== Proteome of whole human telencephalic organoids at day 120 compared with day 90 ==

Human embryonic stem cell-derived dorsal forebrain organoids were collected intact at day 90 and day 120 of culture and compared by tandem-mass-tag proteomics. At these late stages neurogenesis slows and astrocyte lineage cells become more prominent.

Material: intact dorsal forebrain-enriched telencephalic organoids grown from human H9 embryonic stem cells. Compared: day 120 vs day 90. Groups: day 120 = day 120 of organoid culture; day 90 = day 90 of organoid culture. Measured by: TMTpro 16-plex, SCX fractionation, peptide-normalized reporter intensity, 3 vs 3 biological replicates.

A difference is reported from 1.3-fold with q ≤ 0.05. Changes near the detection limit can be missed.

Of 5898 proteins compared, 10 were higher and 21 lower in “day 120” than in “day 90”.

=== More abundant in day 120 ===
symbol	protein name	fold	consistent replicates	q
EGFR	Epidermal growth factor receptor	2.5-fold	3/3	0.05
CSPG5	Chondroitin sulfate proteoglycan 5	2.3-fold	3/3	0.05
BCAN	Brevican core protein	2.2-fold	3/3	0.05
HAPLN1	Hyaluronan and proteoglycan link protein 1	1.9-fold	3/3	0.05
CROT	Peroxisomal carnitine O-octanoyltransferase	1.7-fold	3/3	0.05
PLXNC1	Plexin-C1	1.6-fold	3/3	0.05
AKR1C3	Aldo-keto reductase family 1 member C3	1.6-fold	3/3	0.05
NCEH1	Neutral cholesterol ester hydrolase 1	1.5-fold	3/3	0.05
CAMK2A	Calcium/calmodulin-dependent protein kinase type II subunit alpha	1.5-fold	3/3	0.05
CALB1	Calbindin	1.3-fold	3/3	0.05

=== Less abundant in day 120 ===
symbol	description	fold	consistent replicates	q
SATB2	DNA-binding protein SATB2	1.7-fold	3/3	0.05
PDE1A	Dual specificity calcium/calmodulin-dependent 3',5'-cyclic nucleotide phosphodiesterase 1A	1.6-fold	3/3	0.05
MYT1L	Myelin transcription factor 1-like protein	1.6-fold	3/3	0.05
SYN3	Synapsin-3	1.5-fold	3/3	0.05
SOX5	Transcription factor SOX-5	1.5-fold	3/3	0.04
DACT1	Dapper homolog 1	1.4-fold	3/3	0.05
IDI1	Isopentenyl-diphosphate Delta-isomerase 1	1.4-fold	3/3	0.05
TP53I11	Tumor protein p53-inducible protein 11	1.4-fold	3/3	0.05
UBE2G1	Ubiquitin-conjugating enzyme E2 G1	1.4-fold	3/3	0.05
MSRA	Mitochondrial peptide methionine sulfoxide reductase	1.4-fold	3/3	0.05
AFAP1	Actin filament-associated protein 1	1.4-fold	3/3	0.05
ING1	Inhibitor of growth protein 1	1.4-fold	3/3	0.05
HMGCS1	Hydroxymethylglutaryl-CoA synthase, cytoplasmic	1.4-fold	3/3	0.05
PFDN6	Prefoldin subunit 6	1.3-fold	3/3	0.05
THSD7A	Thrombospondin type-1 domain-containing protein 7A	1.3-fold	3/3	0.05
POLE3	DNA polymerase epsilon subunit 3	1.3-fold	3/3	0.05
BCL11B	B-cell lymphoma/leukemia 11B	1.3-fold	3/3	0.05
TIMM23	Mitochondrial import inner membrane translocase subunit Tim23	1.3-fold	3/3	0.05
BCL11A	BCL11 transcription factor A	1.3-fold	3/3	0.05
FDPS	Farnesyl pyrophosphate synthase	1.3-fold	3/3	0.05
LZTS1	Leucine zipper putative tumor suppressor 1	1.3-fold	3/3	0.05

Changes are few and modest. Glial and extracellular matrix proteins (EGFR, BCAN, CSPG5, HAPLN1) increase, while neuronal transcription factors such as SATB2, BCL11B, BCL11A, MYT1L and SOX5 decrease slightly, together with the cholesterol synthesis enzymes HMGCS1, IDI1 and FDPS. Because whole organoids were sampled, these shifts likely reflect changing cell composition.